**Acsl (Acyl-CoA synthetase long-chain, isoform J), Drosophila melanogaster [A0A0B4KFE4]**

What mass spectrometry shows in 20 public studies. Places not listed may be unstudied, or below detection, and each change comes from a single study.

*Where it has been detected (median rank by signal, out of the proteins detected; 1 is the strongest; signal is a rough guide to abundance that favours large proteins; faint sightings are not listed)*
- midgut; no. 220 of 1400 (3 studies, 71 to 340)
- larva; no. 430 of 5100 (2 studies, 230 to 630)
- male accessory gland; no. 230 of 1500 (1 study)
- whole body; no. 380 of 3100 (3 studies, 320 to 440)
- flight muscle; no. 320 of 2200 (1 study)
- head; no. 500 of 5300 (3 studies, 390 to 620)
- female reproductive tract; no. 290 of 1700 (1 study)
- prepupa; no. 640 of 6900 (1 study)
- S2R+ cells; no. 770 of 4200 (1 study)
- embryo; no. 510 of 1600 (1 study)
- testis; no. 1100 of 5700 (1 study)

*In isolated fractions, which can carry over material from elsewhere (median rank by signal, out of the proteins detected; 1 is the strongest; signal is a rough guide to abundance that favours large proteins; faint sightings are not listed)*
- S2 cells, lipid droplets; no. 8 of 4100 (1 study)
- L2-4 cells, final pellet; no. 410 of 3300 (1 study)
- L2-4 cells, membranes; no. 460 of 3900 (1 study)
- L2-4 cells, soluble nuclear extract; no. 500 of 3800 (1 study)
- brain, mitochondria; no. 470 of 2000 (1 study)
- L2-4 cells, chromatin; no. 670 of 3400 (1 study)
- Kc167 cells, nucleus; no. 710 of 3600 (1 study)

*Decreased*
- POLγ exonuclease-deficient mtDNA mutator vs tamas wild-type control — fat body of third instar Drosophila melanogaster larvae — 1.6× (n=4)
- salm knockdown vs wild type — indirect flight muscles of adult Drosophila melanogaster — 2.8× (n=2)

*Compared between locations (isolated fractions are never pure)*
- jump muscle vs flight muscle — Drosophila melanogaster — 3.3× lower (n=2)